== Proteins released into the culture medium by untreated human knee articular cartilage explants (1 to 227 of 455) ==

Cartilage disks were cut from the tibial plateau of one adult donor with near-normal cartilage. They were kept in serum-free medium for three weeks, and the medium was collected every three days. The medium serves as a stand-in for joint fluid, so it shows which proteins the explants shed or secrete without any injury or inflammatory challenge.

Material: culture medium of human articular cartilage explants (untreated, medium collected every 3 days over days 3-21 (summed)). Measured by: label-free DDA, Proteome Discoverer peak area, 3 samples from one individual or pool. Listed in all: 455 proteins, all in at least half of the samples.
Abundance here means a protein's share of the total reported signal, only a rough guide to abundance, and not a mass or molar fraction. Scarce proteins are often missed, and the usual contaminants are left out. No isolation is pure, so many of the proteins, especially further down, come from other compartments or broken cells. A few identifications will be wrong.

{"Symbol": "FN1", "Description": "Fibronectin", "Amount (ppm)": 150000, "Known location": "secreted and extracellular space"}
{"Symbol": "ACAN", "Description": "Aggrecan core protein", "Amount (ppm)": 130000, "Known location": "secreted and extracellular space"}
{"Symbol": "SPP1", "Description": "Osteopontin", "Amount (ppm)": 77000, "Known location": "secreted"}
{"Symbol": "COMP", "Description": "Cartilage oligomeric matrix protein", "Amount (ppm)": 56000, "Known location": "secreted and extracellular space"}
{"Symbol": "LUM", "Description": "Lumican", "Amount (ppm)": 47000, "Known location": "secreted and extracellular space"}
{"Symbol": "LYZ", "Description": "Lysozyme C", "Amount (ppm)": 38000, "Known location": "secreted"}
{"Symbol": "COL2A1", "Description": "Collagen alpha-1(II) chain", "Amount (ppm)": 37000, "Known location": "secreted and extracellular space"}
{"Symbol": "CHI3L1", "Description": "Chitinase-3-like protein 1", "Amount (ppm)": 29000, "Known location": "secreted and extracellular space"}
{"Symbol": "MMP3", "Description": "Stromelysin-1", "Amount (ppm)": 26000, "Known location": "secreted and extracellular space"}
{"Symbol": "SOD3", "Description": "Extracellular superoxide dismutase [Cu-Zn]", "Amount (ppm)": 19000, "Known location": "secreted and extracellular space"}
{"Symbol": "DCN", "Description": "Decorin", "Amount (ppm)": 18000, "Known location": "secreted and extracellular space"}
{"Symbol": "CHAD", "Description": "Chondroadherin", "Amount (ppm)": 18000, "Known location": "secreted and extracellular space"}
{"Symbol": "PRELP", "Description": "Prolargin", "Amount (ppm)": 18000, "Known location": "secreted and extracellular space"}
{"Symbol": "CLU", "Description": "Clusterin", "Amount (ppm)": 14000, "Known location": "secreted and cytoplasm"}
{"Symbol": "FMOD", "Description": "Fibromodulin", "Amount (ppm)": 14000, "Known location": "secreted and extracellular space"}
{"Symbol": "SPARC", "Description": "SPARC", "Amount (ppm)": 12000, "Known location": "secreted and extracellular space"}
{"Symbol": "ANG", "Description": "Angiogenin", "Amount (ppm)": 12000, "Known location": "secreted and nucleus"}
{"Symbol": "CILP", "Description": "Cartilage intermediate layer protein 1", "Amount (ppm)": 10000, "Known location": "secreted and extracellular space"}
{"Symbol": "THBS1", "Description": "Thrombospondin-1", "Amount (ppm)": 10000, "Known location": "secreted and cell surface"}
{"Symbol": "MGP", "Description": "Matrix Gla protein", "Amount (ppm)": 9500, "Known location": "secreted"}
{"Symbol": "TNFRSF11B", "Description": "Tumor necrosis factor receptor superfamily member 11B", "Amount (ppm)": 8100, "Known location": "secreted"}
{"Symbol": "VIM", "Description": "Vimentin", "Amount (ppm)": 7900, "Known location": "cytoplasm and cytoskeleton"}
{"Symbol": "SERPINA3", "Description": "Alpha-1-antichymotrypsin", "Amount (ppm)": 7500, "Known location": "secreted"}
{"Symbol": "GSN", "Description": "Gelsolin", "Amount (ppm)": 6600, "Known location": "cytoplasm and cytoskeleton"}
{"Symbol": "COL6A3", "Description": "Collagen alpha-3(VI) chain", "Amount (ppm)": 6200, "Known location": "secreted and extracellular space"}
{"Symbol": "APOD", "Description": "Apolipoprotein D", "Amount (ppm)": 5400, "Known location": "secreted"}
{"Symbol": "TIMP1", "Description": "Metalloproteinase inhibitor 1", "Amount (ppm)": 4900, "Known location": "secreted"}
{"Symbol": "BGN", "Description": "Biglycan", "Amount (ppm)": 4000, "Known location": "secreted and extracellular space"}
{"Symbol": "OGN", "Description": "Mimecan", "Amount (ppm)": 3800, "Known location": "secreted and extracellular space"}
{"Symbol": "COL6A1", "Description": "Collagen alpha-1(VI) chain", "Amount (ppm)": 3600, "Known location": "secreted and extracellular space"}
{"Symbol": "CFH", "Description": "Complement factor H", "Amount (ppm)": 3400, "Known location": "secreted"}
{"Symbol": "CYTL1", "Description": "Cytokine-like protein 1", "Amount (ppm)": 3300, "Known location": "secreted"}
{"Symbol": "TNXB", "Description": "Tenascin-X", "Amount (ppm)": 3200, "Known location": "secreted and extracellular space"}
{"Symbol": "ENO1", "Description": "Alpha-enolase", "Amount (ppm)": 3100, "Known location": "cytoplasm and cell membrane"}
{"Symbol": "ANXA1", "Description": "Annexin A1", "Amount (ppm)": 3000, "Known location": "nucleus and cytoplasm"}
{"Symbol": "CHI3L2", "Description": "Chitinase-3-like protein 2", "Amount (ppm)": 2800, "Known location": "secreted"}
{"Symbol": "RNASE4", "Description": "Ribonuclease 4", "Amount (ppm)": 2800, "Known location": "secreted"}
{"Symbol": "P4HB", "Description": "Protein disulfide-isomerase", "Amount (ppm)": 2800, "Known location": "endoplasmic reticulum and melanosome"}
{"Symbol": "COL9A3", "Description": "Collagen alpha-3(IX) chain", "Amount (ppm)": 2700, "Known location": "secreted and extracellular space"}
{"Symbol": "MMP1", "Description": "Interstitial collagenase", "Amount (ppm)": 2700, "Known location": "secreted and extracellular space"}
{"Symbol": "FGFBP2", "Description": "Fibroblast growth factor-binding protein 2", "Amount (ppm)": 2600, "Known location": "secreted and extracellular space"}
{"Symbol": "SCRG1", "Description": "Scrapie-responsive protein 1", "Amount (ppm)": 2500, "Known location": "secreted"}
{"Symbol": "CSPG4", "Description": "Chondroitin sulfate proteoglycan 4", "Amount (ppm)": 2500, "Known location": "cell membrane and apical cell membrane"}
{"Symbol": "CILP2", "Description": "Cartilage intermediate layer protein 2", "Amount (ppm)": 2400, "Known location": "secreted and extracellular space"}
{"Symbol": "SERPINE2", "Description": "Glia-derived nexin", "Amount (ppm)": 2100, "Known location": "secreted and extracellular space"}
{"Symbol": "PCOLCE2", "Description": "Procollagen C-endopeptidase enhancer 2", "Amount (ppm)": 2100, "Known location": "secreted"}
{"Symbol": "PKM", "Description": "Pyruvate kinase PKM", "Amount (ppm)": 1800, "Known location": "cytoplasm and nucleus"}
{"Symbol": "PPIB", "Description": "Peptidyl-prolyl cis-trans isomerase B", "Amount (ppm)": 1800, "Known location": "virion and endoplasmic reticulum"}
{"Symbol": "COL3A1", "Description": "Collagen alpha-1(III) chain", "Amount (ppm)": 1700, "Known location": "secreted and extracellular space"}
{"Symbol": "ANXA2", "Description": "Annexin A2", "Amount (ppm)": 1600, "Known location": "secreted and extracellular space"}
{"Symbol": "AEBP1", "Description": "Adipocyte enhancer-binding protein 1", "Amount (ppm)": 1600, "Known location": "secreted and cytoplasm"}
{"Symbol": "HAPLN1", "Description": "Hyaluronan and proteoglycan link protein 1", "Amount (ppm)": 1500, "Known location": "secreted and extracellular space"}
{"Symbol": "PCOLCE", "Description": "Procollagen C-endopeptidase enhancer 1", "Amount (ppm)": 1400, "Known location": "secreted"}
{"Symbol": "COL12A1", "Description": "Collagen alpha-1(XII) chain", "Amount (ppm)": 1400, "Known location": "secreted and extracellular space"}
{"Symbol": "SLPI", "Description": "Antileukoproteinase", "Amount (ppm)": 1300, "Known location": "secreted"}
{"Symbol": "C1S", "Description": "Complement C1s subcomponent", "Amount (ppm)": 1300, "Known location": "secreted and cell surface"}
{"Symbol": "COL11A1", "Description": "Collagen alpha-1(XI) chain", "Amount (ppm)": 1300, "Known location": "secreted and extracellular space"}
{"Symbol": "CLSTN1", "Description": "Calsyntenin-1", "Amount (ppm)": 1200, "Known location": "postsynaptic cell membrane and endoplasmic reticulum"}
{"Symbol": "PRDX1", "Description": "Peroxiredoxin-1", "Amount (ppm)": 1200, "Known location": "cytoplasm and melanosome"}
{"Symbol": "S100A6", "Description": "Protein S100-A6", "Amount (ppm)": 1200, "Known location": "nucleus and cytoplasm"}
{"Symbol": "PGK1", "Description": "Phosphoglycerate kinase 1", "Amount (ppm)": 1100, "Known location": "cytoplasm and cytosol"}
{"Symbol": "NUCB1", "Description": "Nucleobindin-1", "Amount (ppm)": 1100, "Known location": "Golgi and cytoplasm"}
{"Symbol": "CST3", "Description": "Cystatin-C", "Amount (ppm)": 1100, "Known location": "secreted"}
{"Symbol": "CLEC3A", "Description": "C-type lectin domain family 3 member A", "Amount (ppm)": 1100, "Known location": "secreted"}
{"Symbol": "COL11A2", "Description": "Collagen alpha-2(XI) chain", "Amount (ppm)": 1000, "Known location": "secreted and extracellular space"}
{"Symbol": "CFB", "Description": "Complement factor B", "Amount (ppm)": 1000, "Known location": "secreted and cell surface"}
{"Symbol": "HSPG2", "Description": "Basement membrane-specific heparan sulfate proteoglycan core protein", "Amount (ppm)": 1000, "Known location": "secreted and extracellular space"}
{"Symbol": "LDHA", "Description": "L-lactate dehydrogenase A chain", "Amount (ppm)": 960, "Known location": "cytoplasm"}
{"Symbol": "LMNA", "Description": "Prelamin-A/C", "Amount (ppm)": 910, "Known location": "nucleus and nucleoplasm"}
{"Symbol": "IGFBP5", "Description": "Insulin-like growth factor-binding protein 5", "Amount (ppm)": 910, "Known location": "secreted and cytoplasm"}
{"Symbol": "CPE", "Description": "Carboxypeptidase E", "Amount (ppm)": 900, "Known location": "cytoplasmic vesicle and secretory vesicle"}
{"Symbol": "ABI3BP", "Description": "Target of Nesh-SH3", "Amount (ppm)": 900, "Known location": "secreted"}
{"Symbol": "RARRES2", "Description": "Retinoic acid receptor responder protein 2", "Amount (ppm)": 890, "Known location": "secreted"}
{"Symbol": "TPI1", "Description": "Triosephosphate isomerase", "Amount (ppm)": 890, "Known location": "cytoplasm"}
{"Symbol": "FRZB", "Description": "Secreted frizzled-related protein 3", "Amount (ppm)": 880, "Known location": "secreted"}
{"Symbol": "SERPINA5", "Description": "Plasma serine protease inhibitor", "Amount (ppm)": 870, "Known location": "secreted and extracellular space"}
{"Symbol": "PDIA3", "Description": "Protein disulfide-isomerase A3", "Amount (ppm)": 860, "Known location": "endoplasmic reticulum and melanosome"}
{"Symbol": "MIA", "Description": "Melanoma-derived growth regulatory protein", "Amount (ppm)": 780, "Known location": "secreted"}
{"Symbol": "JUP", "Description": "Junction plakoglobin", "Amount (ppm)": 760, "Known location": "cell junction and adherens junction"}
{"Symbol": "PSAP", "Description": "Prosaposin", "Amount (ppm)": 730, "Known location": "lysosome and secreted"}
{"Symbol": "PEBP1", "Description": "Phosphatidylethanolamine-binding protein 1", "Amount (ppm)": 730, "Known location": "cytoplasm"}
{"Symbol": "PRG4", "Description": "Proteoglycan 4", "Amount (ppm)": 710, "Known location": "secreted"}
{"Symbol": "MSMP", "Description": "Prostate-associated microseminoprotein", "Amount (ppm)": 710, "Known location": "secreted"}
{"Symbol": "ANGPTL2", "Description": "Angiopoietin-related protein 2", "Amount (ppm)": 710, "Known location": "secreted"}
{"Symbol": "C1QA", "Description": "Complement C1q subcomponent subunit A", "Amount (ppm)": 690, "Known location": "secreted and cell surface"}
{"Symbol": "IGFBP3", "Description": "Insulin-like growth factor-binding protein 3", "Amount (ppm)": 670, "Known location": "secreted and nucleus"}
{"Symbol": "GPI", "Description": "Glucose-6-phosphate isomerase", "Amount (ppm)": 660, "Known location": "cytoplasm and secreted"}
{"Symbol": "QSOX1", "Description": "Sulfhydryl oxidase 1", "Amount (ppm)": 660, "Known location": "Golgi and secreted"}
{"Symbol": "RNASE1", "Description": "Ribonuclease pancreatic", "Amount (ppm)": 660, "Known location": "secreted"}
{"Symbol": "EMILIN1", "Description": "EMILIN-1", "Amount (ppm)": 660, "Known location": "secreted and extracellular space"}
{"Symbol": "C3", "Description": "Complement C3", "Amount (ppm)": 650, "Known location": "secreted and cell surface"}
{"Symbol": "GAPDH", "Description": "Glyceraldehyde-3-phosphate dehydrogenase", "Amount (ppm)": 630, "Known location": "cytoplasm and cytosol"}
{"Symbol": "COL6A2", "Description": "Collagen alpha-2(VI) chain", "Amount (ppm)": 610, "Known location": "secreted and extracellular space"}
{"Symbol": "RPS27A", "Description": "Ubiquitin-ribosomal protein eS31 fusion protein", "Amount (ppm)": 590, "Known location": "cytoplasm and nucleus"}
{"Symbol": "CD109", "Description": "CD109 antigen", "Amount (ppm)": 590, "Known location": "cell membrane"}
{"Symbol": "PPIA", "Description": "Peptidyl-prolyl cis-trans isomerase A", "Amount (ppm)": 580, "Known location": "cytoplasm and secreted"}
{"Symbol": "LTBP2", "Description": "Latent-transforming growth factor beta-binding protein 2", "Amount (ppm)": 580, "Known location": "secreted and extracellular space"}
{"Symbol": "YWHAZ", "Description": "14-3-3 protein zeta/delta", "Amount (ppm)": 540, "Known location": "cytoplasm and melanosome"}
{"Symbol": "CRTAC1", "Description": "Cartilage acidic protein 1", "Amount (ppm)": 530, "Known location": "secreted and extracellular space"}
{"Symbol": "MFGE8", "Description": "Lactadherin", "Amount (ppm)": 520, "Known location": "membrane and secreted"}
{"Symbol": "CLEC3B", "Description": "Tetranectin", "Amount (ppm)": 520, "Known location": "secreted"}
{"Symbol": "ALDOA", "Description": "Fructose-bisphosphate aldolase A", "Amount (ppm)": 520, "Known location": "cytoplasm and myofibril"}
{"Symbol": "SMOC1", "Description": "SPARC-related modular calcium-binding protein 1", "Amount (ppm)": 510, "Known location": "secreted and extracellular space"}
{"Symbol": "ECRG4", "Description": "Augurin", "Amount (ppm)": 510, "Known location": "secreted and cytoplasm"}
{"Symbol": "YWHAE", "Description": "14-3-3 protein epsilon", "Amount (ppm)": 500, "Known location": "nucleus and cytoplasm"}
{"Symbol": "F13A1", "Description": "Coagulation factor XIII A chain", "Amount (ppm)": 490, "Known location": "cytoplasm and secreted"}
{"Symbol": "XYLT1", "Description": "Xylosyltransferase 1", "Amount (ppm)": 490, "Known location": "Golgi and secreted"}
{"Symbol": "VIT", "Description": "Vitrin", "Amount (ppm)": 480, "Known location": "secreted and extracellular space"}
{"Symbol": "C1QC", "Description": "Complement C1q subcomponent subunit C", "Amount (ppm)": 480, "Known location": "secreted and cell surface"}
{"Symbol": "HTRA1", "Description": "Serine protease HTRA1", "Amount (ppm)": 470, "Known location": "cell membrane and secreted"}
{"Symbol": "INHBA", "Description": "Inhibin beta A chain", "Amount (ppm)": 460, "Known location": "secreted"}
{"Symbol": "TKT", "Description": "Transketolase", "Amount (ppm)": 460, "Known location": ""}
{"Symbol": "COL1A1", "Description": "Collagen alpha-1(I) chain", "Amount (ppm)": 450, "Known location": "secreted and extracellular space"}
{"Symbol": "SOD2", "Description": "Superoxide dismutase [Mn], mitochondrial", "Amount (ppm)": 440, "Known location": "mitochondrion"}
{"Symbol": "SOD1", "Description": "Superoxide dismutase [Cu-Zn]", "Amount (ppm)": 440, "Known location": "cytoplasm and nucleus"}
{"Symbol": "C1QB", "Description": "Complement C1q subcomponent subunit B", "Amount (ppm)": 420, "Known location": "secreted and cell surface"}
{"Symbol": "SERPING1", "Description": "Plasma protease C1 inhibitor", "Amount (ppm)": 410, "Known location": "secreted"}
{"Symbol": "SH3BGRL3", "Description": "SH3 domain-binding glutamic acid-rich-like protein 3", "Amount (ppm)": 410, "Known location": "cytoplasm and cytosol"}
{"Symbol": "LDHB", "Description": "L-lactate dehydrogenase B chain", "Amount (ppm)": 400, "Known location": "cytoplasm and mitochondrion"}
{"Symbol": "FTH1", "Description": "Ferritin heavy chain", "Amount (ppm)": 400, "Known location": "cytoplasm and lysosome"}
{"Symbol": "HSPA5", "Description": "Endoplasmic reticulum chaperone BiP", "Amount (ppm)": 400, "Known location": "endoplasmic reticulum and melanosome"}
{"Symbol": "POSTN", "Description": "Periostin", "Amount (ppm)": 390, "Known location": "Golgi and secreted"}
{"Symbol": "H4C1", "Description": "Histone H4", "Amount (ppm)": 390, "Known location": "nucleus and chromosome"}
{"Symbol": "PGAM1", "Description": "Phosphoglycerate mutase 1", "Amount (ppm)": 380, "Known location": ""}
{"Symbol": "TIMP2", "Description": "Metalloproteinase inhibitor 2", "Amount (ppm)": 360, "Known location": "secreted"}
{"Symbol": "CCDC80", "Description": "Coiled-coil domain-containing protein 80", "Amount (ppm)": 350, "Known location": "secreted and extracellular space"}
{"Symbol": "MSN", "Description": "Moesin", "Amount (ppm)": 340, "Known location": "cell membrane and cytoplasm"}
{"Symbol": "CALR", "Description": "Calreticulin", "Amount (ppm)": 320, "Known location": "endoplasmic reticulum and cytoplasm"}
{"Symbol": "PGM1", "Description": "Phosphoglucomutase-1", "Amount (ppm)": 320, "Known location": "cytoplasm"}
{"Symbol": "PARK7", "Description": "Parkinson disease protein 7", "Amount (ppm)": 310, "Known location": "cell membrane and cytoplasm"}
{"Symbol": "MDH1", "Description": "Malate dehydrogenase, cytoplasmic", "Amount (ppm)": 310, "Known location": "cytoplasm and cytosol"}
{"Symbol": "APCS", "Description": "Serum amyloid P-component", "Amount (ppm)": 310, "Known location": "secreted"}
{"Symbol": "TALDO1", "Description": "Transaldolase", "Amount (ppm)": 310, "Known location": "nucleus and cytoplasm"}
{"Symbol": "EEF1A1", "Description": "Elongation factor 1-alpha 1", "Amount (ppm)": 300, "Known location": "cytoplasm and nucleus"}
{"Symbol": "MYH9", "Description": "Myosin-9", "Amount (ppm)": 290, "Known location": "cytoplasm and cytoskeleton"}
{"Symbol": "SRPX2", "Description": "Sushi repeat-containing protein SRPX2", "Amount (ppm)": 290, "Known location": "secreted and cytoplasm"}
{"Symbol": "TGFBI", "Description": "Transforming growth factor-beta-induced protein ig-h3", "Amount (ppm)": 290, "Known location": "secreted and extracellular space"}
{"Symbol": "COL9A2", "Description": "Collagen alpha-2(IX) chain", "Amount (ppm)": 290, "Known location": "secreted and extracellular space"}
{"Symbol": "CTSD", "Description": "Cathepsin D", "Amount (ppm)": 280, "Known location": "lysosome and melanosome"}
{"Symbol": "TNC", "Description": "Tenascin", "Amount (ppm)": 280, "Known location": "secreted and extracellular space"}
{"Symbol": "ENO2", "Description": "Gamma-enolase", "Amount (ppm)": 280, "Known location": "cytoplasm and cell membrane"}
{"Symbol": "ECM1", "Description": "Extracellular matrix protein 1", "Amount (ppm)": 280, "Known location": "secreted and extracellular space"}
{"Symbol": "PRDX6", "Description": "Peroxiredoxin-6", "Amount (ppm)": 270, "Known location": "cytoplasm and lysosome"}
{"Symbol": "ACTN4", "Description": "Alpha-actinin-4", "Amount (ppm)": 260, "Known location": "nucleus and cytoplasm"}
{"Symbol": "C1R", "Description": "Complement C1r subcomponent", "Amount (ppm)": 260, "Known location": "secreted and cell surface"}
{"Symbol": "GSTO1", "Description": "Glutathione S-transferase omega-1", "Amount (ppm)": 260, "Known location": "cytoplasm and cytosol"}
{"Symbol": "NPC2", "Description": "NPC intracellular cholesterol transporter 2", "Amount (ppm)": 250, "Known location": "secreted and endoplasmic reticulum"}
{"Symbol": "COL1A2", "Description": "Collagen alpha-2(I) chain", "Amount (ppm)": 250, "Known location": "secreted and extracellular space"}
{"Symbol": "CD55", "Description": "Complement decay-accelerating factor", "Amount (ppm)": 250, "Known location": "cell membrane and secreted"}
{"Symbol": "PRDX2", "Description": "Peroxiredoxin-2", "Amount (ppm)": 250, "Known location": "cytoplasm"}
{"Symbol": "FABP5", "Description": "Fatty acid-binding protein 5", "Amount (ppm)": 250, "Known location": "cytoplasm and nucleus"}
{"Symbol": "DNAH8", "Description": "Dynein axonemal heavy chain 8", "Amount (ppm)": 240, "Known location": "cytoplasm and cytoskeleton"}
{"Symbol": "CTSL", "Description": "Procathepsin L", "Amount (ppm)": 230, "Known location": "lysosome and apical cell membrane"}
{"Symbol": "ISLR", "Description": "Immunoglobulin superfamily containing leucine-rich repeat protein", "Amount (ppm)": 230, "Known location": "secreted"}
{"Symbol": "LECT2", "Description": "Leukocyte cell-derived chemotaxin-2", "Amount (ppm)": 230, "Known location": "cytoplasm and secreted"}
{"Symbol": "AHNAK", "Description": "Neuroblast differentiation-associated protein AHNAK", "Amount (ppm)": 230, "Known location": "nucleus"}
{"Symbol": "SERPINI1", "Description": "Neuroserpin", "Amount (ppm)": 220, "Known location": "secreted and cytoplasmic vesicle"}
{"Symbol": "DSTN", "Description": "Destrin", "Amount (ppm)": 220, "Known location": ""}
{"Symbol": "ASS1", "Description": "Argininosuccinate synthase", "Amount (ppm)": 220, "Known location": "cytoplasm and cytosol"}
{"Symbol": "CFL1", "Description": "Cofilin-1", "Amount (ppm)": 220, "Known location": "nucleus and cytoplasm"}
{"Symbol": "COL18A1", "Description": "Collagen alpha-1(XVIII) chain", "Amount (ppm)": 210, "Known location": "secreted and extracellular space"}
{"Symbol": "ARHGDIA", "Description": "Rho GDP-dissociation inhibitor 1", "Amount (ppm)": 210, "Known location": "cytoplasm"}
{"Symbol": "GSTP1", "Description": "Glutathione S-transferase P", "Amount (ppm)": 210, "Known location": "cytoplasm and mitochondrion"}
{"Symbol": "TXN", "Description": "Thioredoxin", "Amount (ppm)": 200, "Known location": "nucleus and cytoplasm"}
{"Symbol": "EEF2", "Description": "Elongation factor 2", "Amount (ppm)": 200, "Known location": "cytoplasm and nucleus"}
{"Symbol": "SEMA3D", "Description": "Semaphorin-3D", "Amount (ppm)": 200, "Known location": "secreted"}
{"Symbol": "IDH1", "Description": "Isocitrate dehydrogenase [NADP] cytoplasmic", "Amount (ppm)": 200, "Known location": "cytoplasm and cytosol"}
{"Symbol": "HSPA8", "Description": "Heat shock cognate 71 kDa protein", "Amount (ppm)": 200, "Known location": "cytoplasm and melanosome"}
{"Symbol": "FBN1", "Description": "Fibrillin-1", "Amount (ppm)": 200, "Known location": "secreted and extracellular space"}
{"Symbol": "C4B", "Description": "Complement C4-B", "Amount (ppm)": 200, "Known location": "secreted and synapse"}
{"Symbol": "CCN1", "Description": "CCN family member 1", "Amount (ppm)": 200, "Known location": "secreted"}
{"Symbol": "HNRNPA2B1", "Description": "Heterogeneous nuclear ribonucleoproteins A2/B1", "Amount (ppm)": 190, "Known location": "nucleus and nucleoplasm"}
{"Symbol": "CCN2", "Description": "CCN family member 2", "Amount (ppm)": 190, "Known location": "secreted and extracellular space"}
{"Symbol": "PYGB", "Description": "Glycogen phosphorylase, brain form", "Amount (ppm)": 190, "Known location": ""}
{"Symbol": "AKR1A1", "Description": "Aldo-keto reductase family 1 member A1", "Amount (ppm)": 180, "Known location": "cytoplasm and cytosol"}
{"Symbol": "GDI2", "Description": "Rab GDP dissociation inhibitor beta", "Amount (ppm)": 180, "Known location": "cytoplasm and membrane"}
{"Symbol": "FSTL1", "Description": "Follistatin-related protein 1", "Amount (ppm)": 180, "Known location": "secreted"}
{"Symbol": "IGFBP7", "Description": "Insulin-like growth factor-binding protein 7", "Amount (ppm)": 170, "Known location": "secreted"}
{"Symbol": "SERPINE1", "Description": "Plasminogen activator inhibitor 1", "Amount (ppm)": 170, "Known location": "secreted"}
{"Symbol": "THBS4", "Description": "Thrombospondin-4", "Amount (ppm)": 170, "Known location": "endoplasmic reticulum and sarcoplasmic reticulum"}
{"Symbol": "CAPG", "Description": "Macrophage-capping protein", "Amount (ppm)": 170, "Known location": "nucleus and cytoplasm"}
{"Symbol": "MELTF", "Description": "Melanotransferrin", "Amount (ppm)": 170, "Known location": "cell membrane"}
{"Symbol": "CALU", "Description": "Calumenin", "Amount (ppm)": 160, "Known location": "endoplasmic reticulum and Golgi"}
{"Symbol": "CALM3", "Description": "Calmodulin", "Amount (ppm)": 160, "Known location": ""}
{"Symbol": "AK1", "Description": "Adenylate kinase isoenzyme 1", "Amount (ppm)": 160, "Known location": "cytoplasm"}
{"Symbol": "CFD", "Description": "Complement factor D", "Amount (ppm)": 160, "Known location": "secreted"}
{"Symbol": "PDIA6", "Description": "Protein disulfide-isomerase A6", "Amount (ppm)": 160, "Known location": "endoplasmic reticulum and cell membrane"}
{"Symbol": "FABP3", "Description": "Fatty acid-binding protein, heart", "Amount (ppm)": 160, "Known location": "cytoplasm"}
{"Symbol": "EDIL3", "Description": "EGF-like repeat and discoidin I-like domain-containing protein 3", "Amount (ppm)": 150, "Known location": "secreted"}
{"Symbol": "H3C1", "Description": "Histone H3.1", "Amount (ppm)": 150, "Known location": "nucleus and chromosome"}
{"Symbol": "FLNA", "Description": "Filamin-A", "Amount (ppm)": 150, "Known location": "cytoplasm and cell cortex"}
{"Symbol": "SMOC2", "Description": "SPARC-related modular calcium-binding protein 2", "Amount (ppm)": 150, "Known location": "secreted and extracellular space"}
{"Symbol": "ANXA5", "Description": "Annexin A5", "Amount (ppm)": 150, "Known location": ""}
{"Symbol": "DBI", "Description": "Acyl-CoA-binding protein", "Amount (ppm)": 150, "Known location": "endoplasmic reticulum and Golgi"}
{"Symbol": "H1-3", "Description": "Histone H1.3", "Amount (ppm)": 140, "Known location": "nucleus and chromosome"}
{"Symbol": "SERPINF1", "Description": "Pigment epithelium-derived factor", "Amount (ppm)": 140, "Known location": "secreted and melanosome"}
{"Symbol": "ANGPTL7", "Description": "Angiopoietin-related protein 7", "Amount (ppm)": 140, "Known location": "secreted"}
{"Symbol": "PDIA4", "Description": "Protein disulfide-isomerase A4", "Amount (ppm)": 140, "Known location": "endoplasmic reticulum and melanosome"}
{"Symbol": "ALDOC", "Description": "Fructose-bisphosphate aldolase C", "Amount (ppm)": 140, "Known location": ""}
{"Symbol": "MATN3", "Description": "Matrilin-3", "Amount (ppm)": 140, "Known location": "secreted"}
{"Symbol": "MATN2", "Description": "Matrilin-2", "Amount (ppm)": 140, "Known location": "secreted"}
{"Symbol": "LGALS3", "Description": "Galectin-3", "Amount (ppm)": 140, "Known location": "cytoplasm and nucleus"}
{"Symbol": "FBLN7", "Description": "Fibulin-7", "Amount (ppm)": 140, "Known location": "secreted and extracellular space"}
{"Symbol": "RCN1", "Description": "Reticulocalbin-1", "Amount (ppm)": 140, "Known location": "endoplasmic reticulum"}
{"Symbol": "MMP2", "Description": "72 kDa type IV collagenase", "Amount (ppm)": 140, "Known location": "secreted and extracellular space"}
{"Symbol": "HEBP2", "Description": "Heme-binding protein 2", "Amount (ppm)": 130, "Known location": "cytoplasm and mitochondrion"}
{"Symbol": "HSPB1", "Description": "Heat shock protein beta-1", "Amount (ppm)": 130, "Known location": "cytoplasm and nucleus"}
{"Symbol": "CTSB", "Description": "Cathepsin B", "Amount (ppm)": 130, "Known location": "lysosome and melanosome"}
{"Symbol": "HSP90AA1", "Description": "Heat shock protein HSP 90-alpha", "Amount (ppm)": 130, "Known location": "nucleus and cytoplasm"}
{"Symbol": "DPT", "Description": "Dermatopontin", "Amount (ppm)": 130, "Known location": "secreted and extracellular space"}
{"Symbol": "CLIC4", "Description": "Chloride intracellular channel protein 4", "Amount (ppm)": 130, "Known location": "cytoplasm and cytoskeleton"}
{"Symbol": "SEMA3A", "Description": "Semaphorin-3A", "Amount (ppm)": 130, "Known location": "secreted"}
{"Symbol": "B2M", "Description": "Beta-2-microglobulin", "Amount (ppm)": 130, "Known location": "secreted and cell surface"}
{"Symbol": "MYL6", "Description": "Myosin light polypeptide 6", "Amount (ppm)": 130, "Known location": ""}
{"Symbol": "YWHAB", "Description": "14-3-3 protein beta/alpha", "Amount (ppm)": 130, "Known location": "cytoplasm and melanosome"}
{"Symbol": "TXNDC5", "Description": "Thioredoxin domain-containing protein 5", "Amount (ppm)": 120, "Known location": "endoplasmic reticulum"}
{"Symbol": "MMP13", "Description": "Collagenase 3", "Amount (ppm)": 120, "Known location": "secreted and extracellular space"}
{"Symbol": "CHRDL2", "Description": "Chordin-like protein 2", "Amount (ppm)": 120, "Known location": "secreted and cytoplasm"}
{"Symbol": "PLA2G2A", "Description": "Phospholipase A2, membrane associated", "Amount (ppm)": 120, "Known location": "secreted and cell membrane"}
{"Symbol": "PAM", "Description": "Peptidyl-glycine alpha-amidating monooxygenase", "Amount (ppm)": 120, "Known location": "cytoplasmic vesicle and secretory vesicle membrane"}
{"Symbol": "CP", "Description": "Ceruloplasmin", "Amount (ppm)": 120, "Known location": "secreted"}
{"Symbol": "VASN", "Description": "Vasorin", "Amount (ppm)": 120, "Known location": "membrane and secreted"}
{"Symbol": "COL16A1", "Description": "Collagen alpha-1(XVI) chain", "Amount (ppm)": 120, "Known location": "secreted and extracellular space"}
{"Symbol": "PRDX5", "Description": "Peroxiredoxin-5, mitochondrial", "Amount (ppm)": 110, "Known location": "mitochondrion and cytoplasm"}
{"Symbol": "NUCB2", "Description": "Nucleobindin-2", "Amount (ppm)": 110, "Known location": "Golgi and membrane"}
{"Symbol": "TUBA4A", "Description": "Tubulin alpha-4A chain", "Amount (ppm)": 110, "Known location": "cytoplasm and cytoskeleton"}
{"Symbol": "HSPA1B", "Description": "Heat shock 70 kDa protein 1B", "Amount (ppm)": 110, "Known location": "cytoplasm and cytoskeleton"}

Structural cartilage matrix proteins lead the list: fibronectin, aggrecan, COMP, lumican, collagen II, chondroadherin, prolargin, fibromodulin and decorin. Chondrocyte-secreted proteins such as osteopontin, chitinase-3-like protein 1, stromelysin-1 (MMP3) and extracellular superoxide dismutase are also prominent. Lysozyme C ranks high, and it is a known component of cartilage. Values are shares of the total signal, not absolute amounts, and come from a single donor.